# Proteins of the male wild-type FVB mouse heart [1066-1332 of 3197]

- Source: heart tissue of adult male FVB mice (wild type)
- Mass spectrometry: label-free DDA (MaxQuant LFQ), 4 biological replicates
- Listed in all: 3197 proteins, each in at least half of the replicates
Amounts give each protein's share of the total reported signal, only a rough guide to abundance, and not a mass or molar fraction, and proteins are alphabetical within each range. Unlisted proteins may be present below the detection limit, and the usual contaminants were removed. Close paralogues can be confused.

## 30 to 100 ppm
- Abcb7
- Abcd3
- Abhd10
- Abhd16a
- Acp1
- Acsm5
- Actr2
- Acy3
- Adck1
- Add1
- Afdn
- Agk
- Ahcy
- Ahcyl1
- Ahsa1
- Akr1a1
- Akr1b10
- Aldh1b1
- Ank3
- Anxa7
- Ap2a2
- Ap3d1
- Apmap
- Apoc1
- Arhgap26
- Arpc2
- As3mt
- Asph
- Aspn
- Atox1
- Atp1b3
- Atp5f1e
- Bag6
- Banf1
- C9
- Capns1
- Cars2
- Cast
- Cdc37
- Cdh5
- Cfb
- Cftr
- Chchd4
- Chchd6
- Ckap4
- Ckap5
- Clasp1
- Clic1
- Clpp
- Coa6
- Col5a1
- Comt
- Comtd1
- Coro6
- Cox7a2
- Cox7c
- Cryz
- Csnk2a1
- Ctsb
- Dap3
- Ddb1
- Ddx17
- Ddx39b/Ddx39a
- Dhrs7c
- Dmpk
- Dpysl3
- Dstn
- Dusp3
- Eif2a
- Eif3d
- Eif3e
- Eif3f
- Eif3g
- Eif3i
- Eif4a2
- Eif4a3
- Eif4g2
- Eloc
- Eno2
- Epb41l2
- Erh
- Erp29
- Erp44
- Fbp2
- Fbxo40
- Fis1
- Fkbp1a
- Fkbp4
- Fn3k
- Fsd2
- Fubp1
- Fundc2
- Gbp3
- Get3
- Gfm2
- Glo1
- Glul
- Gnas
- Golgb1
- Hdlbp
- Hnrnpab
- Hnrnpc
- Hnrnpf
- Hspa1a/Hspa1b
- Hsph1
- Huwe1
- Ide
- Inhca
- Ipo5
- Irgm1
- Isca2
- Itga6
- Itga8
- Itih4
- Ivns1abp
- Kank2
- Khsrp
- Lancl1
- Lars2
- Lasp1
- Lclat1
- Lipe
- Lmcd1
- Lrrc59
- Lta4h
- Lzic
- Map3k20
- Mapk14
- Mapk3
- Mapre1
- Mavs
- Mbnl2
- Mcam
- Me1
- Memo1
- Mfn1
- Mipep
- Mix23
- Mmaa
- Mrpl10
- Mrpl13
- Mrpl40
- Mrpl50
- Mrps31
- Mrps5
- Mrps7
- Mrps9
- Mterf2
- Mtfr1l
- Mtx1
- Myh13
- Myl12a
- Mylk
- Napa
- Nit2
- Nmt1
- Nploc4
- Nqo1
- Nubpl
- Nudc
- Oplah
- Pabpc1
- Pafah1b1
- Pak2
- Pank4
- Pcm1
- Pde2a
- Pdlim3
- Pgp
- Pi4ka
- Picalm
- Pitpna
- Plaa
- Pls3
- Podxl
- Ppa1
- Ppm1a
- Ppp1r7
- Ppp2ca/Ppp2cb
- Ppp2r2a
- Ppp2r5a
- Ppp3ca
- Ppt1
- Prph
- Prune1
- Prxl2a
- Prxl2b
- Psma2
- Psma6
- Psmb2
- Psmb5
- Psmb7
- Psmd12
- Psmd14
- Ptcd3
- Ptges3
- Pxn
- Qars1
- QNG1
- Rab5c
- Rala
- Rasip1
- Rbm38/Rbm24
- Rbms1
- Rbpms
- Rdh14
- Rhot1
- Rnf114
- Rnf213
- Rpl10/Rpl10l
- Rpl14
- Rpl19
- Rpl32
- Rpn1
- Rps11
- Rps15
- Rtn4
- RTRAF
- S100a13
- S100a6
- Sacm1l
- Samhd1
- Sarnp
- Sars2
- Sdhaf2
- Septin11
- Septin2
- Sfxn3
- Sh3glb1
- Shmt2
- Slc12a7
- Slc44a2
- Snx2
- Sord
- Spag9
- Srsf7
- Stat3
- Steap3
- Suox
- Supv3l1
- Surf4
- Sync
- Syncrip
- Tardbp
- Tars1
- Tgfbi
- Tha1
- Tiprl
- Tjp1
- Tkt
- Tmem143
- Tns2
- Tom1l2
- Tpd52l2
- Tuba1a
- Ube2d3/Ube2d2
- Ubr4
- Ufm1
- Uggt1
- Usp14
- Utrn
- Vapa
- Vps13c
- Washc4
- Xpnpep1
- Yars2
- Ywhab